# Cecal contents metabolites of mice mono-colonized with Citrobacter portucalensis for nine days

Germ-free male Swiss Webster mice were colonized with Citrobacter portucalensis, a facultatively anaerobic enterobacterium, and cecal contents were collected nine days later from animals on standard chow. Samples were analysed by reversed-phase LC-MS in negative mode, and identities were assigned against a library of authentic standards.

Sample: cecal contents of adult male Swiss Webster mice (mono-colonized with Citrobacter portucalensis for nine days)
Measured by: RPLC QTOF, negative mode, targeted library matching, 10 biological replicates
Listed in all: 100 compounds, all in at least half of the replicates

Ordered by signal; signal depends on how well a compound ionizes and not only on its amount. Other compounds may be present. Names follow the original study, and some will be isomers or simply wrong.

Linoleic acid
Palmitic acid
Leucine or Norleucine
Methylmalonic acid or Succinic acid
Stachyose
Tryptophan
Methyl beta-galactoside
Citric acid or Isocitric acid
Phenylalanine
Proline
Gluconic acid
Malic acid
Taurocholic acid
Norvaline
N-Acetylmethionine
Pentadecanoic acid
Arabinose
Glutamic acid
Aspartic acid
Alanine or Sarcosine
2-Hydroxy-3-methylpentanoic acid or 2-Hydroxy-4-methylpentanoic acid
Pentose
Lactic acid
Taurochenodeoxycholic acid
Fumaric acid or Maleic acid
3-Phenyllactic acid
Indolelactic acid
Hydroxyglutaric acid or Citramalic acid
Taurine
4-Pyridoxic acid
Histidine
Tauroursodeoxycholic acid
1,6-Anhydroglucose
Retinoic acid
Pyroglutamic acid
Aconitic acid
Tricarballylic acid
Glutamine
Arabitol or Xylitol
Inosine
Diacetyl
Tyrosine
N-Acetylalanine
Pyruvic acid
4-Aminobutyric acid
Arginine
Glucuronic acid
Methylmaleic acid or Itaconic acid
Malonic acid
4-Ethyloctanoic acid
Ornithine
3-Ureidopropionic acid or Asparagine or Glycyl-glycine
Isethionic acid
Lysine
Serine
Homovanillic acid sulfate
Ascorbic acid or Glucuronolactone
Glyceric acid
Guanosine
Cystathionine
2-Hydroxybutyric acid or 3-Hydroxybutyric acid or 3-Hydroxyisobutyric acid
Ferulic acid
Maleamic acid
Galactaric acid or Saccharic acid
4-Methylvaleric acid
Androsterone
Disaccharide
2-Oxoadipic acid
N-Acetylaspartic acid
Homocysteine
Phosphonoacetic acid
4-Hydroxybenzaldehyde
8-Hydroxyquinoline or Indole-3-carboxaldehyde
Imidazoleacetic acid
O-Succinylhomoserine
Allantoin
N-Acetylphenylalanine
N-Formylmethionine
Pantothenic acid
N-Acetylglutamic acid
Glucosamine
Phytic acid
5-Sulfosalicylic acid
Octanoic acid
2-Deoxyglucose
Thymine
3-Methylglutaconic acid
5-Hydroxymethyl-2-furancarboxylic acid
6-Phosphogluconic acid
Uric acid
3,4-Dihydroxymandelic acid
2-Isopropylmalic acid
Cysteine
Methyl indole-3-acetate
3-Dehydroshikimic acid
Cysteic acid
Thymidine
Adenosine 3',5'-diphosphate
Gallic acid
Uridine

Linoleic and palmitic acid give the strongest signals, and a peak for methylmalonic or succinic acid is prominent; succinate is a common fermentation end product of enterobacteria. The microbial aromatic lactic acids 3-phenyllactic and indolelactic acid are also detected, together with dietary stachyose.